**Neurospora crassa ilv-6 – Branched-chain-amino-acid aminotransferase**

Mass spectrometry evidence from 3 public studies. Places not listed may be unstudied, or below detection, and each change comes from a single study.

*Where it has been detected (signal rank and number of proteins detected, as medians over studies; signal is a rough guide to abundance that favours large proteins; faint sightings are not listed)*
cultured cells	no. 310 of 3200 (2 studies, 210 to 410)
mycelium	no. 420 of 3600 (1 study)
conidia	no. 490 of 3600 (1 study)